**Clns1a (Methylosome subunit pICln) in Rattus norvegicus**

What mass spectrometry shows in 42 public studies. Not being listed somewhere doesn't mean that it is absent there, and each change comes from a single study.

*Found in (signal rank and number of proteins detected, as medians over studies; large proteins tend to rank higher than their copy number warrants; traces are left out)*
- heart primordium; no. 620 of 7200 (1 study)
- primitive heart tube; no. 880 of 7100 (1 study)
- spinal cord; no. 1400 of 6200 (3 studies, 490 to 4100)
- spermatids; no. 1200 of 4200 (1 study)
- thymus; no. 1300 of 3800 (1 study)
- ovary; no. 1100 of 2400 (1 study)
- spermatocytes; no. 1600 of 4300 (1 study)
- cardiac fibroblasts; no. 1300 of 2800 (1 study)
- cultured neuronal cells; no. 1900 of 6300 (1 study)
- PC12 cells; no. 1500 of 3600 (3 studies, 810 to 1700)
- INS-1E cells; no. 2600 of 10000 (1 study)
- INS-1 cells; no. 1900 of 5000 (1 study)
- cerebellum molecular layer; no. 2100 of 5100 (1 study)
- cardiomyocytes; no. 1900 of 4000 (3 studies, 1200 to 3100)
- heart ventricle; no. 1400 of 2100 (1 study)
- cerebellar white matter; no. 2300 of 4900 (1 study)
- testis; no. 1800 of 3000 (4 studies, 1400 to 1800)
- spleen; no. 1800 of 2600 (1 study)
- astrocytes; no. 2100 of 3700 (1 study)
- Sertoli cells; no. 2400 of 4400 (1 study)
- INS-1 832/13 cells; no. 2100 of 3200 (1 study)
- lung; no. 3400 of 7600 (2 studies, 2800 to 4000)
- skeletal muscle; no. 2300 of 3400 (1 study)
- RCS cells; no. 2300 of 3400 (1 study)
- heart left ventricle; no. 2500 of 3900 (1 study)
- cortical neurons; no. 2800 of 4700 (1 study)
- trigeminal ganglion; no. 2900 of 4800 (1 study)
- hippocampus; no. 3800 of 8500 (2 studies, 3700 to 3900)
- heart; no. 2800 of 4400 (5 studies, 990 to 4400)
- kidney; no. 3400 of 6500 (2 studies, 3400 to 3500)
- right atrium; no. 3400 of 5700 (1 study)
- bone marrow mesenchymal stromal cells; no. 3900 of 7300 (1 study)
- left ventricle; no. 3500 of 5400 (1 study)
- left atrium; no. 3700 of 5600 (1 study)
- liver; no. 3800 of 5900 (2 studies, 3200 to 4400)
- kidney tubules; no. 3900 of 5900 (1 study)

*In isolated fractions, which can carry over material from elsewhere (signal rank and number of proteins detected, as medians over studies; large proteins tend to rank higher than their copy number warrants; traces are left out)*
- INS-1E cells, cytoplasm; no. 850 of 6800 (1 study)

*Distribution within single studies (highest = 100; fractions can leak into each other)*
- testis 100, skeletal muscle 54, lung 47, kidney 36
- fractions of INS-1E cells: cytoplasm 100, whole 19, nucleus 2, membranes 1

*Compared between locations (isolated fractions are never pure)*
- Rattus norvegicus INS-1E cells; cytoplasm vs total lysate: 4-fold higher (n=3)
- Rattus norvegicus INS-1E cells; membrane fraction vs total lysate: 17-fold lower (n=3)
- Rattus norvegicus INS-1E cells; nucleus vs total lysate: 7-fold lower (n=3)
- Rattus norvegicus; leg muscle vs kidney: 1.6-fold higher (n=4)
- Rattus norvegicus; testis vs liver, both fresh frozen: 4.6-fold higher (n=4)
- Rattus norvegicus; testis vs kidney: 2.9-fold higher (n=4)

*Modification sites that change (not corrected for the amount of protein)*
- S194 phosphorylation (Q04753): differentiated rat L6 myotubes; TPA vs untreated: 2.2-fold higher (n=3)